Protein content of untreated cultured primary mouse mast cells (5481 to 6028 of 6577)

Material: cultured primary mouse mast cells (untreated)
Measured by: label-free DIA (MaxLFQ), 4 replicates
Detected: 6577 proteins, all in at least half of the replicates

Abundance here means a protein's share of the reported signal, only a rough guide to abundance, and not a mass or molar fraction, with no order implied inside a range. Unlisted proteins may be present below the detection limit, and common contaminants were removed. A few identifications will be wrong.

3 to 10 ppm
1700017B05Rik (RIKEN cDNA 1700017B05 gene)
1700037H04Rik (RIKEN cDNA 1700037H04 gene)
4930572O03Rik (Predicted gene, 21149)
5031439G07Rik (RIKEN cDNA 5031439G07 gene)
6030458C11Rik (RIKEN cDNA 6030458C11 gene)
Aaas (Aladin)
Abat (4-aminobutyrate aminotransferase, mitochondrial)
Abcb1a (ATP-dependent translocase ABCB1)
Abcb8 (Mitochondrial potassium channel ATP-binding subunit)
Acad11 (Acyl-CoA dehydrogenase family member 11)
Acot8 (Acyl-coenzyme A thioesterase 8)
Acox1 (Peroxisomal acyl-coenzyme A oxidase 1)
Adap1 (ArfGAP with dual PH domains 1)
Adck1 (AarF domain-containing protein kinase 1)
Adgrg1 (Adhesion G-protein coupled receptor G1)
Adipor1 (Adiponectin receptor protein 1)
Agap3 (Arf-GAP with GTPase, ANK repeat and PH domain-containing protein 3)
Aggf1 (Angiogenic factor with G patch and FHA domains 1)
Agpat3 (1-acyl-sn-glycerol-3-phosphate acyltransferase gamma)
Akna (Microtubule organization protein AKNA)
Aldh7a1 (Alpha-aminoadipic semialdehyde dehydrogenase)
Alg8 (Dolichyl pyrophosphate Glc1Man9GlcNAc2 alpha-1,3-glucosyltransferase)
Alkbh6 (Probable RNA/DNA demethylase ALKBH6)
Alpk2 (Alpha-protein kinase 2)
Anapc2 (Anaphase-promoting complex subunit 2)
Anapc7 (Anaphase-promoting complex subunit 7)
Ankrd11 (Ankyrin repeat domain-containing protein 11)
Ankrd40 (Ankyrin repeat domain-containing protein 40)
Ano6 (Anoctamin-6)
Ap5b1 (AP-5 complex subunit beta-1)
Apoe (Apolipoprotein E)
Arid4b (AT-rich interactive domain-containing protein 4B)
Arl4c (ADP-ribosylation factor-like protein 4C)
Arsb (Arylsulfatase B)
Arsk (Arylsulfatase K)
Atg101 (Autophagy-related protein 101)
Atg4b (Cysteine protease ATG4B)
Atp2b4 (Plasma membrane calcium-transporting ATPase 4)
Atp2c1 (Calcium-transporting ATPase type 2C member 1)
Atrn (Attractin)
Aurkb (Aurora kinase B)
B3GNT2 (N-acetyllactosaminide beta-1,3-N-acetylglucosaminyltransferase 2)
B3gnt8 (UDP-GlcNAc:betaGal beta-1,3-N-acetylglucosaminyltransferase 8)
Bach1 (Transcription regulator protein BACH1)
Banp (Protein BANP)
Bap1 (Ubiquitin carboxyl-terminal hydrolase BAP1)
Bcar3 (Breast cancer anti-estrogen resistance protein 3 homolog)
Bckdha (2-oxoisovalerate dehydrogenase subunit alpha, mitochondrial)
Bdp1 (Transcription factor TFIIIB component B'' homolog)
Bicral (BRD4-interacting chromatin-remodeling complex-associated protein-like)
Birc2 (Baculoviral IAP repeat-containing protein 2)
Blm (RecQ-like DNA helicase BLM)
Blzf1 (Golgin-45)
Bnip3l (BCL2/adenovirus E1B 19 kDa protein-interacting protein 3-like)
Bod1 (Biorientation of chromosomes in cell division protein 1)
Bphl (Serine hydrolase BPHL)
Brap (BRCA1-associated protein)
Brip1 (Fanconi anemia group J protein homolog)
Brpf1 (Peregrin)
Bsn (Protein bassoon)
Btg1 (Protein BTG1)
Bud23 (18S rRNA (guanine-N(7))-methyltransferase)
Capn15 (Calpain-15)
Cars2 (Probable cysteine--tRNA ligase, mitochondrial)
Casp2 (Caspase-2)
Ccdc127 (Coiled-coil domain-containing protein 127)
Ccdc137 (Coiled-coil domain-containing protein 137)
Ccdc28b (Coiled-coil domain-containing protein 28B)
Ccnd3 (G1/S-specific cyclin-D3)
Ccnh (Cyclin-H)
Ccnt1 (Cyclin-T1)
Ccp110 (Centriolar coiled-coil protein of 110 kDa)
Ccser2 (Serine-rich coiled-coil domain-containing protein 2)
Cd180 (CD180 antigen)
Cdc27 (Cell division cycle protein 27 homolog)
Cdc42bpg (Serine/threonine-protein kinase MRCK gamma)
Cdh12 (Cadherin-12)
Cdk18 (Cyclin-dependent kinase 18)
Cenpt (Centromere protein T)
Cep135 (Centrosomal protein of 135 kDa)
Cep20 (Centrosomal protein 20)
Cep41 (Centrosomal protein of 41 kDa)
Cep44 (Centrosomal protein of 44 kDa)
Cep97 (Centrosomal protein of 97 kDa)
Cerk (Ceramide kinase)
Cers4 (Ceramide synthase 4)
Cers6 (Ceramide synthase 6)
Cflar (CASP8 and FADD-like apoptosis regulator)
Chd9 (Chromodomain-helicase-DNA-binding protein 9)
Chfr (E3 ubiquitin-protein ligase CHFR)
Chst12 (Carbohydrate sulfotransferase 12)
Chtf18 (Chromosome transmission fidelity protein 18 homolog)
Cir1 (Corepressor interacting with RBPJ 1)
Cit (Citron Rho-interacting kinase)
Ckap2 (Cytoskeleton-associated protein 2)
Clcn4 (H(+)/Cl(-) exchange transporter 4)
Clnk (Cytokine-dependent hematopoietic cell linker)
Clp1 (Polyribonucleotide 5'-hydroxyl-kinase Clp1)
Col5a3 (Collagen type V alpha 3 chain)
Cox7a1 (Cytochrome c oxidase subunit 7A1, mitochondrial)
Cpeb4 (Cytoplasmic polyadenylation element-binding protein 4)
Crat (Carnitine O-acetyltransferase)
Csgalnact2 (Chondroitin sulfate N-acetylgalactosaminyltransferase 2)
Ctnnb1 (Catenin beta-1)
Ctns (Cystinosin)
Cul9 (Cullin-9)
Cutc (Copper homeostasis protein cutC homolog)
Cwf19l2 (CWF19-like protein 2)
Dapk3 (Death-associated protein kinase 3)
Dars2 (Aspartate--tRNA ligase, mitochondrial)
Dbr1 (Lariat debranching enzyme)
Dcaf1 (DDB1- and CUL4-associated factor 1)
Dcaf5 (DDB1- and CUL4-associated factor 5)
Dck (Deoxycytidine kinase)
Dcun1d5 (DCN1-like protein 5)
Ddx10 (Probable ATP-dependent RNA helicase DDX10)
Ddx19b (RNA helicase)
Ddx31 (ATP-dependent DNA helicase DDX31)
Ddx51 (ATP-dependent RNA helicase DDX51)
Ddx52 (Probable ATP-dependent RNA helicase DDX52)
Desi1 (Desumoylating isopeptidase 1)
Dgat1 (Diacylglycerol O-acyltransferase 1)
Dhcr7 (7-dehydrocholesterol reductase)
Dhx34 (Probable ATP-dependent RNA helicase DHX34)
Dhx35 (RNA helicase)
Dmxl1 (DmX-like protein 1)
Dnah2 (Dynein axonemal heavy chain 2)
Dnajb2 (DnaJ homolog subfamily B member 2)
Dnajc21 (DnaJ homolog subfamily C member 21)
Dok2 (Docking protein 2)
Dop1a (Protein DOP1A)
Dop1b (Protein DOP1B)
Dsp (Desmoplakin)
Dtd2 (D-aminoacyl-tRNA deacylase 2)
Dusp9 (Dual specificity protein phosphatase)
Dym (Dymeclin)
Dyrk1a (Dual specificity tyrosine-phosphorylation-regulated kinase 1A)
E2f3 (Transcription factor E2F3)
Eef1akmt1 (EEF1A lysine methyltransferase 1)
Eef1akmt2 (EEF1A lysine methyltransferase 2)
Egr3 (Early growth response protein 3)
Eif2ak3 (Eukaryotic translation initiation factor 2-alpha kinase 3)
Eif2b1 (Translation initiation factor eIF2B subunit alpha)
Eif4a2 (Eukaryotic initiation factor 4A-II)
Eif4e2 (Eukaryotic translation initiation factor 4E type 2)
Elovl1 (Very long chain fatty acid elongase 1)
Elp2 (Elongator complex protein 2)
Epha3 (Ephrin type-A receptor 3)
Ephx1 (Epoxide hydrolase 1)
Erf (ETS domain-containing transcription factor ERF)
Erg28 (Ergosterol biosynthetic protein 28 homolog)
Ero1b (ERO1-like protein beta)
Eurl (Protein EURL homolog)
Evi5 (Ecotropic viral integration site 5 protein)
Exd2 (Exonuclease 3'-5' domain-containing protein 2)
Extl2 (Exostosin-like 2)
Fahd1 (Oxaloacetate tautomerase FAHD1, mitochondrial)
Faim (Fas apoptotic inhibitory molecule 1)
Fam111a (Serine protease FAM111A)
Fam117b (Protein FAM117B)
Fam118b (Protein FAM118B)
Fam193a (Protein FAM193A)
Fam241a (Uncharacterized protein FAM241A)
Fam89b (Leucine repeat adapter protein 25)
Fam98a (Protein FAM98A)
Fbxl15 (F-box/LRR-repeat protein 15)
Fbxl20 (F-box/LRR-repeat protein 20)
Fbxo2 (F-box only protein 2)
Fbxo38 (F-box only protein 38)
Fbxo42 (F-box only protein 42)
Fdft1 (Squalene synthase)
Ferry3 (FERRY endosomal RAB5 effector complex subunit 3)
Fhip2b (FHF complex subunit HOOK-interacting protein 2B)
Fhit (Bis(5'-adenosyl)-triphosphatase)
Flcn (Folliculin)
Fn1 (Fibronectin)
Fnip1 (Folliculin-interacting protein 1)
Fntb (Protein farnesyltransferase subunit beta)
Fosb (Protein FosB)
Fosl2 (Fos-related antigen 2)
Fra10ac1 (Protein FRA10AC1 homolog)
Fv1 (Friend virus susceptibility protein 1)
Galc (Galactocerebrosidase)
Galnt6 (Polypeptide N-acetylgalactosaminyltransferase 6)
Garem1 (GRB2-associated and regulator of MAPK protein)
Gatad1 (GATA zinc finger domain-containing protein 1)
Gatc (Glutamyl-tRNA(Gln) amidotransferase subunit C, mitochondrial)
Gcfc2 (Intron Large complex component GCFC2)
Gcnt1 (Beta-1,3-galactosyl-O-glycosyl-glycoprotein beta-1,6-N-acetylglucosaminyltransferase)
Gemin6 (Gem-associated protein 6)
Gfod1 (Glucose-fructose oxidoreductase domain-containing protein 1)
Ggnbp2 (Gametogenetin-binding protein 2)
Gimap9 (GTPase IMAP family member 9)
Gm50478 (Predicted gene, 50478)
Gnl2 (Nucleolar GTP-binding protein 2)
Gnpda2 (Glucosamine-6-phosphate deaminase 2)
Gpatch2 (G patch domain-containing protein 2)
Gpbp1 (Vasculin)
Gpbp1l1 (Vasculin-like protein 1)
Gpr107 (Protein GPR107)
Gpr108 (Protein GPR108)
Gstm4 (Glutathione S-transferase Mu 4)
Gstz1 (Maleylacetoacetate isomerase)
Gtf2h1 (General transcription factor IIH subunit 1)
Gtf2h2 (General transcription factor IIH subunit 2)
Gtpbp2 (GTP-binding protein 2)
H2-DMb1 (Class II histocompatibility antigen, M beta 1 chain)
Haus8 (HAUS augmin-like complex subunit 8)
Hax1 (HCLS1-associated protein X-1)
Hdac10 (Polyamine deacetylase HDAC10)
Hdac3 (Histone deacetylase 3)
Heatr6 (HEAT repeat-containing protein 6)
Hexim2 (Protein HEXIM2)
Hira (Protein HIRA)
Hjurp (Holliday junction recognition protein)
Hmgxb4 (HMG box domain-containing 4)
Homer1 (Homer protein homolog 1)
Homer2 (Homer protein homolog 2)
Hps3 (BLOC-2 complex member HPS3)
Htra2 (Serine protease HTRA2, mitochondrial)
Ier3 (Radiation-inducible immediate-early gene IEX-1)
Igf2r (Cation-independent mannose-6-phosphate receptor)
Il27ra (Interleukin-27 receptor subunit alpha)
Inf2 (Inverted formin-2)
Ino80 (Chromatin-remodeling ATPase INO80)
Insr (Insulin receptor)
Ints10 (Integrator complex subunit 10)
Ints14 (Integrator complex subunit 14)
Ints5 (Integrator complex subunit 5)
Iqgap3 (IQ motif-containing GTPase-activating protein 3)
Itga2 (Integrin alpha-2)
Itgav (Integrin alpha-V)
Kansl1 (KAT8 regulatory NSL complex subunit 1)
Kansl2 (KAT8 regulatory NSL complex subunit 2)
Kansl3 (KAT8 regulatory NSL complex subunit 3)
Kat2b (Histone acetyltransferase KAT2B)
Kat6a (Histone acetyltransferase KAT6A)
Kdm2a (Lysine-specific demethylase 2A)
Kiaa0513 (Uncharacterized protein KIAA0513)
Kidins220 (Kinase D-interacting substrate 220)
Kif13a (Kinesin-like protein KIF13A)
Kif1c (Kinesin-like protein KIF1C)
Kifap3 (Kinesin-associated protein 3)
Kmt2a (Histone-lysine N-methyltransferase 2A)
Krba1 (Protein KRBA1)
Kri1 (Protein KRI1 homolog)
Lair1 (Leukocyte-associated immunoglobulin-like receptor 1)
Lats2 (Serine/threonine-protein kinase LATS2)
Lgalsl (Galectin-related protein)
Lin54 (Protein lin-54 homolog)
Lin9 (Protein lin-9 homolog)
Llgl1 (Lethal(2) giant larvae protein homolog 1)
Llph (Protein LLP homolog)
Lmtk2 (Serine/threonine-protein kinase LMTK2)
Lonp2 (Lon protease homolog 2, peroxisomal)
Lpgat1 (Acyl-CoA:lysophosphatidylglycerol acyltransferase 1)
Lrmda (Leucine-rich melanocyte differentiation-associated protein)
Lrrc8c (Volume-regulated anion channel subunit LRRC8C)
Ltbr (Tumor necrosis factor receptor superfamily member 3)
Lum (Lumican)
Ly96 (Lymphocyte antigen 96)
Lyrm4 (LYR motif-containing protein 4)
Lysmd1 (LysM and putative peptidoglycan-binding domain-containing protein 1)
Maip1 (m-AAA protease-interacting protein 1, mitochondrial)
Map3k4 (Mitogen-activated protein kinase kinase kinase 4)
Map4k3 (Mitogen-activated protein kinase kinase kinase kinase 3)
Map7 (Ensconsin)
Mapk8 (Mitogen-activated protein kinase 8)
Mapk8ip3 (C-Jun-amino-terminal kinase-interacting protein 3)
Mbip (MAP3K12-binding inhibitory protein 1)
Mccc1 (Methylcrotonoyl-CoA carboxylase subunit alpha, mitochondrial)
Mcpt1 (Mast cell protease 1)
Mdn1 (Midasin)
Med1 (Mediator of RNA polymerase II transcription subunit 1)
Med12 (Mediator of RNA polymerase II transcription subunit 12)
Med17 (Mediator of RNA polymerase II transcription subunit 17)
Med9 (Mediator of RNA polymerase II transcription subunit 9)
Mef2a (Myocyte-specific enhancer factor 2A)
Men1 (Menin)
Mettl2 (tRNA N(3)-cytidine methyltransferase METTL2)
Mex3d (RNA-binding protein MEX3D)
Mgat1 (Alpha-1,3-mannosyl-glycoprotein 2-beta-N-acetylglucosaminyltransferase)
Mical3 ([F-actin]-monooxygenase MICAL3)
Mid1ip1 (Mid1-interacting protein 1)
Mif4gd (MIF4G domain-containing protein)
Mllt10 (Protein AF-10)
Mon1a (Vacuolar fusion protein MON1 homolog A)
Morf4l1 (Mortality factor 4-like protein 1)
Mphosph6 (M-phase phosphoprotein 6)
Mpv17 (Mitochondrial inner membrane protein Mpv17)
Mrpl44 (Large ribosomal subunit protein mL44)
Mrps30 (Large ribosomal subunit protein mL65)
Mrps35 (Small ribosomal subunit protein mS35)
Msmo1 (Methylsterol monooxygenase 1)
Mtco1 (Cytochrome c oxidase subunit 1)
Mtfr1 (Mitochondrial fission regulator 1)
Mtfr2 (Mitochondrial fission regulator 2)
Mtmr4 (Phosphatidylinositol-3,5-bisphosphate 3-phosphatase MTMR4)
Mtr (Methionine synthase)
Myl10 (Myosin regulatory light chain 10)
Myo7a (Unconventional myosin-VIIa)
N4bp2l2 (NEDD4-binding protein 2-like 2)
Naa20 (N-alpha-acetyltransferase 20)
Nap1l5 (Nucleosome assembly protein 1-like 5)
Ncapg2 (Condensin-2 complex subunit G2)
Ncdn (Neurochondrin)
Ncoa7 (Nuclear receptor coactivator 7)
Ndfip2 (NEDD4 family-interacting protein 2)
Nfic (Nuclear factor 1 C-type)
Nfkbie (NF-kappa-B inhibitor epsilon)
Ngdn (Neuroguidin)
Nit2 (Omega-amidase NIT2)
Nkiras2 (NF-kappa-B inhibitor-interacting Ras-like protein 2)
Nmd3 (60S ribosomal export protein NMD3)
Nmnat3 (Nicotinamide/nicotinic acid mononucleotide adenylyltransferase 3)
Nol6 (Nucleolar protein 6)
Npat (Protein NPAT)
Nprl3 (GATOR1 complex protein NPRL3)
Nr2c2 (Nuclear receptor subfamily 2 group C member 2)
Nrm (Nurim)
Nsd2 (Histone-lysine N-methyltransferase NSD2)
Nsmce1 (Non-structural maintenance of chromosomes element 1 homolog)
Nt5c1b (Cytosolic 5'-nucleotidase 1B)
Ntan1 (Protein N-terminal asparagine amidohydrolase)
Nup160 (Nuclear pore complex protein Nup160)
Nup188 (Nucleoporin NUP188)
Oas1a (2'-5'-oligoadenylate synthase 1A)
Obi1 (ORC ubiquitin ligase 1)
Olfr1241 (Olfactory receptor)
Orc2 (Origin recognition complex subunit 2)
Osbpl2 (Oxysterol-binding protein-related protein 2)
Osbpl3 (Oxysterol-binding protein-related protein 3)
Otud5 (OTU domain-containing protein 5)
Oxa1l (Mitochondrial inner membrane protein OXA1L)
Oxsm (3-oxoacyl-[acyl-carrier-protein] synthase, mitochondrial)
P33monox (Putative monooxygenase p33MONOX)
Pak1ip1 (p21-activated protein kinase-interacting protein 1)
Pan2 (PAN2-PAN3 deadenylation complex catalytic subunit Pan2)
Paox (Peroxisomal N(1)-acetyl-spermine/spermidine oxidase)
Parp10 (Protein mono-ADP-ribosyltransferase PARP10)
Pdcd11 (Protein RRP5 homolog)
Pdcd2l (Programmed cell death protein 2-like)
Pex5l (PEX5-related protein)
Pheta2 (Sesquipedalian-2)
Phf21a (PHD finger protein 21A)
Phf24 (PHD finger protein 24)
Phka2 (Phosphorylase b kinase regulatory subunit alpha, liver isoform)
Phlpp1 (PH domain leucine-rich repeat-containing protein phosphatase 1)
Pigb (GPI alpha-1,2-mannosyltransferase 3)
Pigu (GPI-anchor transamidase component PIGU)
Pigx (GPI alpha-1,4-mannosyltransferase I, stabilizing subunit)
Pik3ap1 (Phosphoinositide 3-kinase adapter protein 1)
Pik3c2a (Phosphatidylinositol 4-phosphate 3-kinase C2 domain-containing subunit alpha)
Pira2 (Paired-Ig-like receptor A2)
Plcb1 (1-phosphatidylinositol 4,5-bisphosphate phosphodiesterase beta-1)
Plekha1 (Pleckstrin homology domain-containing family A member 1)
Plekhg1 (Pleckstrin homology domain-containing, family G (with RhoGef domain) member 1)
Plekhm1 (Pleckstrin homology domain-containing family M member 1)
Plekhm2 (Pleckstrin homology domain-containing family M member 2)
Plod3 (Multifunctional procollagen lysine hydroxylase and glycosyltransferase LH3)
Pnpla7 (Patatin-like phospholipase domain-containing protein 7)
Pofut2 (GDP-fucose protein O-fucosyltransferase 2)
Poglut3 (Protein O-glucosyltransferase 3)
Pole (DNA polymerase epsilon catalytic subunit A)
Poll (DNA polymerase lambda)
Polr1a (DNA-directed RNA polymerase I subunit RPA1)
Polr1f (DNA-directed RNA polymerase I subunit RPA43)
Polr2g (DNA-directed RNA polymerase II subunit RPB7)
Ppfibp1 (Liprin-beta-1)
Pphln1 (Periphilin-1)
Ppox (Protoporphyrinogen oxidase)
Ppp1r3f (Protein phosphatase 1 regulatory subunit 3F)
Ppp2r2d (Serine/threonine-protein phosphatase 2A 55 kDa regulatory subunit B delta isoform)
Ppp2r5b (Serine/threonine-protein phosphatase 2A 56 kDa regulatory subunit beta isoform)
Pptc7 (Protein phosphatase PTC7 homolog)
Prkag2 (5'-AMP-activated protein kinase subunit gamma-2)
Prkcq (Protein kinase C theta type)
Prkg1 (cGMP-dependent protein kinase 1)
Prnp (Major prion protein)
Prr14 (Proline-rich protein 14)
Ptk2 (Focal adhesion kinase 1)
Ptp4a2 (Protein tyrosine phosphatase type IVA 2)
Pwwp3a (PWWP domain-containing DNA repair factor 3A)
Q32M26 (Uncharacterized protein C11orf87 homolog)
Q80X32 (UPF0461 protein C5orf24 homolog)
Qtrt1 (Queuine tRNA-ribosyltransferase catalytic subunit 1)
Rab20 (Ras-related protein Rab-20)
Raph1 (Ras association (RalGDS/AF-6) and pleckstrin homology domains 1)
Rbm19 (Probable RNA-binding protein 19)
Rbmx2 (RNA-binding motif protein, X-linked 2)
Rchy1 (RING finger and CHY zinc finger domain-containing protein 1)
Recql (ATP-dependent DNA helicase Q1)
Resf1 (Retroelement silencing factor 1)
Rexo1 (RNA exonuclease 1 homolog)
Rfk (Riboflavin kinase)
Rfx7 (DNA-binding protein RFX7)
Rfxap (Regulatory factor X-associated protein)
Rgs1 (Regulator of G-protein signaling 1)
Rhbdf1 (Inactive rhomboid protein 1)
Rint1 (RAD50-interacting protein 1)
Riok2 (Serine/threonine-protein kinase RIO2)
Rmc1 (Regulator of MON1-CCZ1 complex)
Rmnd5a (E3 ubiquitin-protein ligase RMND5A)
Rnf123 (E3 ubiquitin-protein ligase RNF123)
Rnf146 (E3 ubiquitin-protein ligase RNF146)
Rnf170 (E3 ubiquitin-protein ligase RNF170)
Rpf2 (Ribosome production factor 2 homolog)
Rpp40 (Ribonuclease P protein subunit p40)
Rps6kc1 (Ribosomal protein S6 kinase delta-1)
Rpusd2 (Pseudouridylate synthase RPUSD2)
Rufy2 (RUN and FYVE domain-containing protein 2)
Sav1 (Protein salvador homolog 1)
Scfd2 (Sec1 family domain-containing protein 2)
Sdhc (Succinate dehydrogenase cytochrome b560 subunit, mitochondrial)
Sdhd (Succinate dehydrogenase [ubiquinone] cytochrome b small subunit, mitochondrial)
Seh1l (Nucleoporin SEH1)
Sema4b (Semaphorin-4B)
Sergef (Secretion-regulating guanine nucleotide exchange factor)
Serhl (Serine hydrolase-like protein)
Serpinf1 (Pigment epithelium-derived factor)
Setx (Probable helicase senataxin)
Sfxn2 (Sideroflexin-2)
Sharpin (Sharpin)
Shkbp1 (SH3KBP1-binding protein 1)
Shroom4 (Protein Shroom4)
Sik2 (Serine/threonine-protein kinase SIK2)
Sirt5 (NAD-dependent protein deacylase sirtuin-5, mitochondrial)
Slbp (Histone RNA hairpin-binding protein)
Slc12a4 (Solute carrier family 12 member 4)
Slc25a20 (Mitochondrial carnitine/acylcarnitine carrier protein)
Slc25a22 (Mitochondrial glutamate carrier 1)
Slc25a46 (Mitochondrial outer membrane protein SLC25A46)
Slc35f6 (Solute carrier family 35 member F6)
Slc7a4 (Cationic amino acid transporter 4)
Slco2b1 (Solute carrier organic anion transporter family member 2B1)
Smarcd1 (SWI/SNF-related matrix-associated actin-dependent regulator of chromatin subfamily D member 1)
Smg5 (Nonsense-mediated mRNA decay factor SMG5)
Smg7 (Nonsense-mediated mRNA decay factor SMG7)
Smn1 (Survival motor neuron protein)
Smyd5 (Protein-lysine N-trimethyltransferase SMYD5)
Snx14 (Sorting nexin-14)
Snx20 (Sorting nexin-20)
Sp4 (Transcription factor Sp4)
Spag5 (Sperm-associated antigen 5)
Spata13 (Spermatogenesis-associated protein 13)
Spc25 (Kinetochore protein Spc25)
Spout1 (28S rRNA (uridine-N(3))-methyltransferase)
Sppl2b (Signal peptide peptidase-like 2B)
Spred2 (Sprouty-related, EVH1 domain-containing protein 2)
Srebf1 (Sterol regulatory element-binding protein 1)
Srebf2 (Sterol regulatory element-binding protein 2)
Stard5 (StAR-related lipid transfer protein 5)
Strada (STE20-related kinase adapter protein alpha)
Strbp (Spermatid perinuclear RNA-binding protein)
Stxbp3 (Syntaxin-binding protein 3)
Supv3l1 (ATP-dependent RNA helicase SUPV3L1, mitochondrial)
Talpid3 (Protein TALPID3)
Tanc2 (Protein TANC2)
Tarbp1 (tRNA (guanosine(18)-2'-O)-methyltransferase TARBP1)
Tasp1 (Threonine aspartase 1)
Tbc1d10c (Carabin)
Tbck (TBC domain-containing protein kinase-like protein)
Tcf12 (Transcription factor 12)
Tcn2 (Transcobalamin-2)
Tcp11l2 (T-complex protein 11-like protein 2)
Tdg (G/T mismatch-specific thymine DNA glycosylase)
Tdp1 (Tyrosyl-DNA phosphodiesterase 1)
Tent2 (Poly(A) RNA polymerase GLD2)
Tent5a (Terminal nucleotidyltransferase 5A)
Tet3 (Methylcytosine dioxygenase TET3)
Tiam2 (Rho guanine nucleotide exchange factor TIAM2)
Timeless (Protein timeless homolog)
Timm23 (Mitochondrial import inner membrane translocase subunit Tim23)
Tinf2 (TERF1-interacting nuclear factor 2)
Tmem132e (Transmembrane protein 132E)
Tmem248 (Transmembrane protein 248)
Tmem260 (Protein O-mannosyl-transferase TMEM260)
Tnk2 (Activated CDC42 kinase 1)
Topors (E3 ubiquitin-protein ligase Topors)
Tor1a (Torsin-1A)
Tor1b (Torsin-1B)
Tp53bp2 (Apoptosis-stimulating of p53 protein 2)
Traf3 (TNF receptor-associated factor 3)
Trappc11 (Trafficking protein particle complex subunit 11)
Trappc9 (Trafficking protein particle complex subunit 9)
Trim11 (E3 ubiquitin-protein ligase TRIM11)
Trim41 (E3 ubiquitin-protein ligase TRIM41)
Trim44 (Tripartite motif-containing protein 44)
Trim59 (Tripartite motif-containing protein 59)
Trit1 (tRNA dimethylallyltransferase)
Trmt10c (tRNA methyltransferase 10 homolog C)
Trnau1ap (tRNA selenocysteine 1-associated protein 1)
Tsen34 (tRNA-splicing endonuclease subunit Sen34)
Tsen54 (tRNA-splicing endonuclease subunit Sen54)
Tspan4 (Tetraspanin-4)
Tspyl1 (Testis-specific Y-encoded-like protein 1)
Ttc14 (Tetratricopeptide repeat protein 14)
Ttc33 (Tetratricopeptide repeat protein 33)
Tti2 (TELO2-interacting protein 2)
Ttk (Dual specificity protein kinase TTK)
Tubgcp4 (Gamma-tubulin complex component 4)
Tusc3 (Dolichyl-diphosphooligosaccharide--protein glycosyltransferase subunit TUSC3)
Tut1 (Speckle targeted PIP5K1A-regulated poly(A) polymerase)
Txnl4a (Thioredoxin-like protein 4A)
Tyw5 (tRNA wybutosine-synthesizing protein 5)
Ube2t (Ubiquitin-conjugating enzyme E2 T)
Ubl3 (Ubiquitin-like protein 3)
Ubn1 (Ubinuclein-1)
Ubn2 (Ubinuclein-2)
Ugcg (Ceramide glucosyltransferase)
Usb1 (U6 snRNA phosphodiesterase 1)
Utp15 (U3 small nucleolar RNA-associated protein 15 homolog)
Utp3 (Something about silencing protein 10)
Vars2 (Valine--tRNA ligase, mitochondrial)
Vmac (Vimentin-type intermediate filament-associated coiled-coil protein)
Vps45 (Vacuolar protein sorting-associated protein 45)
Vwa8 (von Willebrand factor A domain-containing protein 8)
Wdr36 (WD repeat domain 36)
Wdr45 (WD repeat domain phosphoinositide-interacting protein 4)
Wdr55 (WD repeat-containing protein 55)
Wdr7 (WD repeat-containing protein 7)
Wdtc1 (WD and tetratricopeptide repeats protein 1)
Wipf2 (WAS/WASL-interacting protein family member 2)
Wwp1 (NEDD4-like E3 ubiquitin-protein ligase WWP1)
Xpo6 (Exportin-6)
Xrcc4 (DNA repair protein XRCC4)
Yaf2 (YY1-associated factor 2)
Yif1b (Protein YIF1B)
Zbtb33 (Transcriptional regulator Kaiso)
Zc3h3 (Zinc finger CCCH domain-containing protein 3)
Zfc3h1 (Zinc finger, C3H1-type-containing)
Zfhx3 (Zinc finger homeobox protein 3)
Zfp41 (Zinc finger protein 41)
Zfp62 (Zinc finger protein 62)
Zfp646 (Zinc finger protein 646)
Zhx3 (Zinc fingers and homeoboxes protein 3)
Zmiz2 (Zinc finger MIZ domain-containing protein 2)
Znf24 (Zinc finger protein 24)
Znf263 (Zinc finger protein 263)
Znf346 (Zinc finger protein 346)
Znf414 (Zinc finger protein 414)
Znf428 (Zinc finger protein 428)
Znf451 (E3 SUMO-protein ligase ZNF451)
Znf655 (Zinc finger protein 655)
Znf740 (Zinc finger protein 740)
Znf865 (Zinc finger protein 865)
Zwilch (Protein zwilch homolog)
Zyg11b (Protein zyg-11 homolog B)